## Plasma metabolites of iron-loaded mice after 7 Gy gamma irradiation

Mice were loaded with iron by intravenous iron dextran, 50 mg of iron over two weeks, to model transfusional iron overload. They then received 7 Gy of total-body Cs-137 gamma irradiation in two fractions, or none. Plasma was collected four days later and analysed by positive-mode LC-MS.

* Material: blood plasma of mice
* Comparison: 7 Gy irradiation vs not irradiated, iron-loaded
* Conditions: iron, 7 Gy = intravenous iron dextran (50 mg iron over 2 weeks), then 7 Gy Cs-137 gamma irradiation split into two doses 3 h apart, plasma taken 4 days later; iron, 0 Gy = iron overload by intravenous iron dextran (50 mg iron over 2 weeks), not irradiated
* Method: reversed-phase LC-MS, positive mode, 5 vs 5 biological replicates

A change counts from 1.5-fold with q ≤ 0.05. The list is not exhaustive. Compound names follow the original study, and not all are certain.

Of 79 compounds tested, 1 was higher and 1 lower in “iron, 7 Gy” than in “iron, 0 Gy”.

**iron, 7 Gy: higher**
Cystine: 1.9x, 5/5 agree.

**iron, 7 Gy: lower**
Pyridoxal: 3.1x, 5/5 agree.

Two metabolites pass the test. Cystine, the oxidized dimer of cysteine, rises, and pyridoxal (vitamin B6) falls.